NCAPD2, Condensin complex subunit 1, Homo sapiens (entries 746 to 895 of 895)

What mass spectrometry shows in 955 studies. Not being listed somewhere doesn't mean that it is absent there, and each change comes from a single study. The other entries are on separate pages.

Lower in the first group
- day 11 of differentiation vs day 0 iPSCs, in human Ff-I01 iPSCs differentiated into hepatocyte-like cells in 2D culture: 5-fold (n=3); this study has 3 more such comparisons
- basal-out suspension culture vs Matrigel culture, both in differentiation medium for 6 days, in human jejunal enteroids derived from adult stem cells: 2.9-fold (n=4)
- apical-out suspension culture vs Matrigel culture, both in differentiation medium for 6 days, in human jejunal enteroids derived from adult stem cells: 6.9-fold (n=4)
- PMA vs untreated, in SNORD127-inactivated cells, in human K562 cells with SNORD127 gene inactivated: 1.8-fold (n=3)
- PMA vs untreated, in SNORD98-inactivated cells, in human K562 cells with SNORD98 gene inactivated: 1.8-fold (n=4)
- PMA vs untreated, in SNORD91A-inactivated cells, in human K562 cells with SNORD91A gene inactivated: 2-fold (n=4)
- differentiation day 1 (24 h) vs proliferating myoblasts (day -1), in immortalized human KM155C25 skeletal muscle satellite cells: 1.4-fold (n=3)
- differentiation day 2 (48 h) vs proliferating myoblasts (day -1), in immortalized human KM155C25 skeletal muscle satellite cells: 2.2-fold (n=3)
- differentiation day 3 (72 h) vs proliferating myoblasts (day -1), in immortalized human KM155C25 skeletal muscle satellite cells: 2.6-fold (n=3)
- differentiation day 4 (96 h) vs proliferating myoblasts (day -1), in immortalized human KM155C25 skeletal muscle satellite cells: 2.8-fold (n=3)
- 10 nM R1881 vs ethanol vehicle, in human LNCaP cells grown in charcoal-stripped serum medium: 6.2-fold (n=3)
- day 15 of differentiation vs day 0, wild type, in human LUHMES cells differentiated towards neurons in culture: 6-fold (n=3)
- ovariectomy with vehicle vs intact mice with vehicle, in MM134 human lobular carcinoma cell xenograft tumours grown intraductally in mouse mammary glands: 2-fold (n=5)
- STARD7 shRNA knockdown vs control shRNA, in human MCF7 breast cancer cells: 2.2-fold (n=3)
- palbociclib (7 days) vs DMSO, in serum-containing medium, in human MDA-MB-231 breast cancer cells: 2.7-fold (n=2)
- palbociclib (7 days) vs DMSO, serum-free medium for the last 24 h, in human MDA-MB-231 breast cancer cells: 2.5-fold (n=3)
- palbociclib (7 days) vs DMSO, in serum-free culture medium of human MDA-MB-231 breast cancer cells: 1.9-fold (n=3)
- doxycycline-induced CTTN knockdown vs uninduced, in Mel-167 circulating melanoma tumor cell line with doxycycline-inducible CTTN shRNA: 2-fold (n=3)
- JPH203 vs untreated, in human MIA PaCa-2 pancreatic cancer cells: 1.4-fold (n=3)
- palbociclib (24 h) vs DMSO, in human MM.1S multiple myeloma cells: 1.4-fold (n=2)
- YKL-06-102 (24 h) vs DMSO, in human MM.1S multiple myeloma cells: 1.3-fold (n=2)
- E14 (1 µM, 18 h) vs DMSO, in human MM.1S multiple myeloma cells: 1.6-fold (n=4)
- crenolanib plus HPI-1 combination vs DMSO control, in human MOLM-14 acute myeloid leukemia cells: 1.4-fold (n=3)
- 100 nM crenolanib vs DMSO control, in extracellular vesicles secreted by human MOLM-14 acute myeloid leukemia cells: 2-fold (n=3)
- 10 nM crenolanib plus 50 nM HPI-1 vs DMSO control, in extracellular vesicles secreted by human MOLM-14 acute myeloid leukemia cells: 2-fold (n=3)
- day 10 vs day 1 of differentiation, without IGF1, in primary human myotubes differentiated in culture from skeletal muscle myoblasts in serum-free medium: 1.5-fold (n=4)
- day 10 vs day 1 of differentiation, with IGF1, in primary human myotubes differentiated in culture from skeletal muscle myoblasts in serum-free medium: 1.5-fold (n=4)
- ALKAL2 with lorlatinib vs ALKAL2 alone, 24 h, in human NB1 neuroblastoma cells: 1.3-fold (n=2)
- doxycycline-induced CDS2 knockout vs DMSO vehicle, in human OMM2.5 uveal melanoma cells expressing Cas9 with a doxycycline-inducible CDS2 sgRNA: 2.2-fold (n=3)
- MEK inhibitor (72 h) vs DMSO, in human high-grade serous ovarian cancer cells: 1.6-fold (n=3)
- RMC-7977 (24 h) vs DMSO, in human PANC-1 pancreatic cancer cells: 1.5-fold (n=3)
- RMC-7977 (168 h) vs DMSO, in human PANC-1 pancreatic cancer cells: 2.1-fold (n=3)
- sotorasib (5 days) vs DMSO, in human pancreatic ductal adenocarcinoma cells: 1.8-fold (n=3)
- day 59 duct-like organoids vs day 13 pancreatic progenitors, in pancreatic cells differentiated in vitro from human embryonic stem cell line HUES8: 2.1-fold (n=3)
- 5 uM brequinar (24 h) vs DMSO, in human PaTu-8902 pancreatic cancer cells: 1.7-fold (n=3)
- 500 nM brequinar (7 days) vs DMSO, in human PaTu-8902 pancreatic cancer cells: 1.6-fold (n=3)
- 5 uM brequinar (7 days) vs DMSO, in human PaTu-8902 pancreatic cancer cells: 1.6-fold (n=3)
- 5 uM brequinar (24 h) vs DMSO, in human PaTu-8988T pancreatic cancer cells: 1.3-fold (n=3)
- compound T (48 h) vs DMSO, in human PC3 cells: 2.1-fold (n=3)
- β-boswellic acid (50 µM, 48 h) vs untreated, in human PC-3 prostate cancer cells: 1.6-fold (n=3)
- late-stage vs early-stage model, in bioprinted 3D vascularized placenta barrier tissue models made from primary human trophoblasts and stroma cells: 2.4-fold (n=3)
- doxycycline-induced EWSR1-FLI1 knockdown vs untreated, in human POE Ewing sarcoma cells with doxycycline-inducible EWSR1-FLI1 shRNA: 1.6-fold (n=3)
- doxycycline-induced EWSR1-FLI1 knockdown vs untreated, in human RD-ES Ewing sarcoma cells with doxycycline-inducible EWSR1-FLI1 shRNA: 1.5-fold (n=3)
- day 3 vs day 0 of neuronal induction, 2D culture, in human ReNcell neural stem cells differentiated into neurons: 2.8-fold (n=2)
- day 8 vs day 0 of neuronal induction, 2D culture, in human ReNcell neural stem cells differentiated into neurons: 6.3-fold (n=2)
- day 18 vs day 0 of neuronal induction, 2D culture, in human ReNcell neural stem cells differentiated into neurons: 4.2-fold (n=2)
- day 3 vs day 0 of neuronal induction, 3D culture, in human ReNcell neural stem cells differentiated into neurons: 1.8-fold (n=2); this study has 2 more such comparisons
- palbociclib 6 days vs 2 days, in human RPE1 cells arrested in G1 with palbociclib: 1.7-fold (n=3)
- retinoic acid (7 days) vs vehicle, in human SH-SY5Y neuroblastoma cells: 2.2-fold (n=3)
- differentiated vs undifferentiated, wild type, in human SH-SY5Y neuroblastoma cells: 2-fold (n=3)
- FT671 vs DMSO, undifferentiated, in human SH-SY5Y neuroblastoma cells: 2.2-fold (n=3)
- retinoic acid in 10% FBS for 6 days vs undifferentiated, in human SH-SY5Y neuroblastoma cells: 1.9-fold (n=3)
- retinoic acid then retinoic acid plus TPA in 10% FBS for 6 days vs undifferentiated, in human SH-SY5Y neuroblastoma cells: 2.2-fold (n=3)
- retinoic acid then retinoic acid plus TPA in 3% FBS for 6 days vs undifferentiated, in human SH-SY5Y neuroblastoma cells: 1.8-fold (n=3)
- differentiation for 10 days vs undifferentiated, wild type, in human SH-SY5Y neuroblastoma cells: 14-fold (n=3)
- doxycycline-induced EWSR1-FLI1 knockdown vs untreated, in human SK-ES-1 Ewing sarcoma cells with doxycycline-inducible EWSR1-FLI1 shRNA: 1.6-fold (n=3)
- oxaliplatin vs untreated, both with OGT knockdown, in human SW620 colorectal cancer cells: 2.5-fold (n=3)
- SW620 vs SW480 cells, in human SW620 colorectal adenocarcinoma cells vs human SW480 colorectal adenocarcinoma cells: 1.3-fold (n=3)
- day 60 vs day 40, in intact dorsal forebrain-enriched telencephalic organoids grown from human H9 embryonic stem cells: 1.4-fold (n=3)
- TNF plus cycloheximide (24 h) vs before treatment, in culture supernatant of human THP-1 cells: 2.7-fold (n=4)
- PMA-differentiated M0 macrophages vs undifferentiated THP-1 monocytes, in PMA-differentiated human THP-1 macrophages vs human THP-1 cells: 6.5-fold (n=3)
- Nutlin-3a (24 h) vs DMSO, in RFX7 knock-out cells, in human U2OS osteosarcoma cells: 1.6-fold (n=10)
- 1 mM glyoxal (48 h) vs untreated, in primary human umbilical vein endothelial cells (HUVEC): 1.8-fold (n=4)
- TBXT-inhibiting DARPin D4 vs control DARPin E3_5, both with non-targeting sgRNA, in human UM-Chor1 chordoma cells expressing Cas9: 2-fold (n=3)
- TBXT-inhibiting DARPin D4 vs control DARPin E3_5, both with IGFBP3 knockout, in human UM-Chor1 chordoma cells expressing Cas9: 2-fold (n=3)
- 100 mM ethanol for 48 h vs untreated, in human VL-17A cells (HepG2 derivative overexpressing alcohol dehydrogenase and CYP2E1): 1.6-fold (n=5)
- TA shRNA knockdown vs no knockdown, both with doxycycline for 9 days, in human WaGa Merkel cell carcinoma cells: 59-fold (n=3)
- TA shRNA knockdown vs wild type (10 days), in human WaGa Merkel cell carcinoma cells: 16-fold (n=3)
- etoposide-resistant WERI-ETOR vs parental WERI-RB1, in human WERI-RB1 retinoblastoma cells: 1.6-fold (n=5)
- aging vs control, in human WI-38 fibroblast cells: 6.8-fold

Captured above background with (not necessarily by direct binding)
- 45S rRNA FISH+ labeling vs control, in streptavidin pull-downs of biotinylated proteins from fixed human cultured cells: 2.3-fold (n=3)
- wild-type Sec61b pull-down vs control pull-down, in Sec61b pull-downs from human HEK293 cells: 13-fold (n=2)
- wild-type Sec61b pull-down with ER stress-inducing drug vs control pull-down, in Sec61b pull-downs from human HEK293 cells: 12-fold (n=2)
- TurboID-CFTR WT pull-down vs non-transfected cells, in streptavidin pull-downs of biotinylated proteins from human HEK293 cells: 2.6-fold (n=4)
- alkyne probe ABP816 pull-down vs DMSO, in streptavidin pull-downs of probe-labelled HEK293 cell lysate: 2.2-fold (n=3)
- CPOX-HA pull-down vs mock, in anti-HA pull-downs from human HEK293 cells: quantified only in CPOX-HA (n=4)
- APEX2-SEC12 vs APEX2 alone, in parental cells, in human 293T cells expressing APEX2 alone or APEX2-tagged ER exit site components: quantified only in PAR SEC12 (n=4)
- APEX2-SEC13 vs APEX2 alone, in parental cells, in human 293T cells expressing APEX2 alone or APEX2-tagged ER exit site components: quantified only in PAR SEC13 (n=4)
- APEX2-SEC23B vs APEX2 alone, in parental cells, in human 293T cells expressing APEX2 alone or APEX2-tagged ER exit site components: quantified only in PAR SEC23B (n=4)
- APEX2-SEC24A vs APEX2 alone, in parental cells, in human 293T cells expressing APEX2 alone or APEX2-tagged ER exit site components: quantified only in PAR SEC24A (n=4)
- FAM134C homodimer pull-down vs Venus fragments alone, in anti-GFP pull-downs from human HEK293T cells transiently expressing split-Venus fragments: 16-fold (n=3)
- FAM134B BiCAP pull-down vs control vector pull-down, both with Torin 1, in anti-GFP BiCAP pull-downs from human HEK293T cells co-expressing V1 and V2 constructs: 2.3-fold (n=3)
- SFB-FAM134B pull-down vs SFB-empty pull-down, both with non-targeting siRNA, in pull-downs of SFB-tagged proteins from human HEK293T cells: 7.7-fold (n=3)
- nucleosome pull-down vs empty beads, in streptavidin-bead pull-downs from human HEK293T cell lysate: quantified only in nucleosome (n=3)
- Flag-p62 pull-down vs empty vector pull-down, in anti-Flag pull-downs from human HEK293T cells: 8.4-fold (n=3)
- surface biotinylation pull-down vs non-biotinylated control, in KMT2A-rearranged B-cell precursor acute lymphoblastic leukemia patient-derived xenograft cells isolated from spleens of NSG mice: 3.8-fold (n=11)
- TurboID-TRIM52 pull-down vs TurboID-EGFP pull-down, both with epoxomicin, in streptavidin pull-downs of biotinylated proteins from human RKO cells expressing TurboID-TRIM52 vs streptavidin pull-downs of biotinylated proteins from human RKO cells expressing TurboID-EGFP: 2.6-fold (n=3)
- APEX2-CCNF biotinylation with biotin-phenol vs without biotin-phenol, in streptavidin pull-downs from human SH-SY5Y cells stably expressing myc-APEX2-CCNF: 16-fold (n=3)
- GFP-FAM134B pull-down vs GFP alone, in anti-GFP pull-downs from human U2OS cells: 2.5-fold (n=3)
- MCL1 pull-down vs control IgG, in control siRNA cells, in immunoprecipitates from human U2OS cells: quantified only in MCL1 IP, control siRNA (n=3)
- MCL1 pull-down vs control IgG, in HUWE1 siRNA cells, in immunoprecipitates from human U2OS cells: quantified only in MCL1 IP, HUWE1 knockdown (n=3)
- surface-biotinylated capture vs control capture, normoxia, in streptavidin pull-downs from human U87MG glioma cells: 4-fold (n=3)
- endocytosed biotinylated capture vs control capture, normoxia, in streptavidin pull-downs from human U87MG glioma cells: 2.6-fold (n=3)

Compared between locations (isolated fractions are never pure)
- embryonal carcinoma cells vs foreskin fibroblasts, in Homo sapiens: quantified only in EC cells (n=3)
- cancer-associated fibroblasts vs cancer cell lines, in Homo sapiens: 1.6-fold lower (n=3)
- nucleus vs cytoplasm in mock-infected cells, in Homo sapiens cultured cells: 3.3-fold lower (n=4)
- embryonic stem cells vs foreskin fibroblasts, in Homo sapiens: quantified only in hESCs (n=3)
- foreskin fibroblasts vs H9 embryonic stem cells, in Homo sapiens: 1.5-fold lower (n=3)
- foreskin fibroblasts vs HS980 embryonic stem cells, in Homo sapiens: 1.5-fold lower (n=3)
- immortalized HCMEC/D3 cells vs primary HBMVEC, in Homo sapiens: 2-fold higher (n=3)
- microsomes vs cell lysate, in human HEK293T cells expressing cleavable epitope-tagged REEP5: 1.3-fold lower (n=3)
- HepG2 cells vs PH5CH hepatocytes, in Homo sapiens: 4.2-fold lower (n=3)
- HUVECs vs iPSCs, in Homo sapiens: 7.2-fold lower (n=3)
- low-density vs normal-density neutrophils, both from G-CSF-treated donors, in Homo sapiens: 2.1-fold higher (n=6)
- MCF-7 vs HEK293 cells, in Homo sapiens: 2.3-fold lower (n=3)
- MoVes vs small EVs, in extracellular vesicles from human MDA-MB-231 breast cancer cells: 1.6-fold lower (n=3)
- nucleus vs whole cell input, in human neural stem cells: 1.6-fold lower (n=4)
- nucleus vs cytosol, in human neural stem cells: 1.9-fold lower (n=4)
- hSYN1::dTomato+ neurons vs SOX2::EGFP+ progenitors at day 40, in Homo sapiens: 2.8-fold lower (n=3)
- hSYN1::dTomato+ neurons vs SOX2::EGFP+ progenitors at day 60, in Homo sapiens: 2.2-fold lower (n=3)
- hSYN1::dTomato+ neurons vs SOX2::EGFP+ progenitors at day 90, in Homo sapiens: 2.6-fold lower (n=3)
- hSYN1::dTomato+ neurons vs SOX2::EGFP+ progenitors at day 120, in Homo sapiens: 3.4-fold lower (n=3)
- ductal organoids vs exocrine tissue, in Homo sapiens: quantified only in Ductal organoids (n=2)
- small extracellular vesicles vs cell lysate, in human SW480 colorectal cancer cells: quantified only in SW480 lysate (n=3)
- extracellular vesicles vs whole cell lysate, in Homo sapiens trophectoderm stem cells: 2.5-fold lower (n=6)

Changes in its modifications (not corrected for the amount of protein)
- K962 acetylation (Q15021): HDAC3 knockout with catalytically inactive HDAC3 vs wild type, in human HAP1 cells: 1.5-fold lower (n=3)
- S1310 phosphorylation (Q15021): okadaic acid vs untreated, in human retinal pigment epithelial cells: 1.5-fold higher (n=3)
- S1315 phosphorylation (Q15021): vvDD-IL2 vaccinia virus infection vs mock, in human PANC-1 pancreatic carcinoma cells: 1.5-fold lower (n=4)
- S1330 phosphorylation (Q15021): 30 min anti-IgM stimulation vs unstimulated, both with DMSO solvent, in human BL-2 Burkitt lymphoma cells: 2.1-fold higher (n=2)
- S1330 phosphorylation (Q15021): 10% serum (10 min) vs untreated, in human cardiac myocytes (HCM) in culture: 4-fold higher (n=4)
- S1330 phosphorylation (Q15021): 10% serum (10 min) vs untreated, in human DLD-1 cells: 910-fold higher (n=4)
- S1330 phosphorylation (Q15021): 10% serum (10 min) vs untreated, in human ML-1 cells: 310-fold higher (n=4)
- S1330 phosphorylation (Q15021): cisplatin for 24 h vs untreated, V5-CT45 cells, in human OVCAR5 ovarian cancer cells: 1.8-fold higher (n=4)
- S1330 phosphorylation (Q15021): trametinib (1 µM, 2 h) vs DMSO, in human WM239a melanoma cells stably expressing BRAF V600E: 68-fold lower (n=4)
- S1333 phosphorylation (Q15021): 30 min anti-IgM stimulation vs unstimulated, both with DMSO solvent, in human BL-2 Burkitt lymphoma cells: 1.5-fold higher (n=2)
- S1333 phosphorylation (Q15021): 10% serum (10 min) vs untreated, in human HaCaT cells: 240-fold lower (n=4)
- S1333 phosphorylation (Q15021): 10% serum (10 min) vs untreated, in human ML-1 cells: 180-fold lower (n=4)
- S1333 phosphorylation (Q15021): okadaic acid vs untreated, in human retinal pigment epithelial cells: 1.6-fold higher (n=3)
- S1333 phosphorylation (Q15021): LB-100 (4 µM, 12 h) vs untreated, in human SW-480 colorectal adenocarcinoma cells: 2.4-fold higher (n=4)
- S1333 phosphorylation (Q15021): 10 µM ALGERNON (72 h) vs untreated, in human U251 glioblastoma cells: 1.6-fold higher (n=4)
- S585 phosphorylation (Q15021): HBSS starvation (1 h) vs fed DMEM, in human A549 cells: 2.3-fold lower (n=6)
- S585 phosphorylation (Q15021): 30 min anti-IgM stimulation vs unstimulated, both with DMSO solvent, in human BL-2 Burkitt lymphoma cells: 2.3-fold lower (n=2)
- S585 phosphorylation (Q15021): vvDD-IL2 vaccinia virus infection vs mock, in human PANC-1 pancreatic carcinoma cells: 1.5-fold lower (n=4)
- S585 phosphorylation (Q15021): copanlisib (24 h) vs vehicle control (24 h), in human pancreatic ductal adenocarcinoma cells: 1.7-fold lower (n=3)
- S585 phosphorylation (Q15021): copanlisib plus subasumstat (24 h) vs vehicle control (24 h), in human pancreatic ductal adenocarcinoma cells: 1.8-fold lower (n=3)
- S585 phosphorylation (Q15021): LB-100 (4 µM, 12 h) vs untreated, in human SW-480 colorectal adenocarcinoma cells: 2.6-fold higher (n=4)
- S907 phosphorylation (Q15021): copanlisib (24 h) vs vehicle control (24 h), in human pancreatic ductal adenocarcinoma cells: 1.9-fold higher (n=3)
- T1339 phosphorylation (Q15021): HBSS starvation (1 h) vs fed DMEM, in human A549 cells: 2.2-fold lower (n=6)
- T1339 phosphorylation (Q15021): 30 min anti-IgM stimulation vs unstimulated, both with DMSO solvent, in human BL-2 Burkitt lymphoma cells: 1.7-fold lower (n=2)
- T1339 phosphorylation (Q15021): doxycycline-induced KRAS G12D vs vehicle, in human iPSC-derived alveolar epithelial type 2 cells carrying doxycycline-inducible KRAS G12D: 1.3-fold lower (n=4)
- T1339 phosphorylation (Q15021): DYRK1B-SFB overexpression (doxycycline, 36 h) vs DYRK1B control line, in human RPE1 epithelial cells: 2.7-fold lower (n=2)
- T1339 phosphorylation (Q15021): DYRK1A(WT)-SFB overexpression vs parental, in human RPE-1 retinal pigment epithelial cells: 2.7-fold lower (n=4)
- T1339 phosphorylation (Q15021): kinase-dead DYRK1A(K188R)-SFB vs wild-type DYRK1A-SFB overexpression, in human RPE-1 retinal pigment epithelial cells: 2.7-fold higher (n=4)
- T1339 phosphorylation (Q15021): LB-100 (4 µM, 12 h) vs untreated, in human SW-480 colorectal adenocarcinoma cells: 2.3-fold higher (n=4)
- T1339 phosphorylation (Q15021): MRTX1257 (72 h) vs DMSO, in human SW837 colorectal cancer cells: 1.8-fold lower (n=4)
- T1339 phosphorylation (Q15021): 10 µM ALGERNON (72 h) vs untreated, in human U251 glioblastoma cells: 2.6-fold higher (n=4)
- T1352 phosphorylation (Q15021): 8 days vs 0 min of differentiation, in human pluripotent stem cells differentiating into cerebral organoids: 1.5-fold lower (n=4)
- T586 phosphorylation (Q15021): 30 min anti-IgM stimulation vs unstimulated, both with DMSO solvent, in human BL-2 Burkitt lymphoma cells: 3.2-fold lower (n=2)
- T586 phosphorylation (Q15021): LB-100 (4 µM, 12 h) vs untreated, in human SW-480 colorectal adenocarcinoma cells: 2.8-fold higher (n=4)
- Y1325 phosphorylation (Q15021): RICTOR shRNA vs scrambled shRNA, both not irradiated, in human ACHN kidney cancer cells with RICTOR shRNA vs human ACHN kidney cancer cells with scrambled shRNA: 19-fold higher (n=4)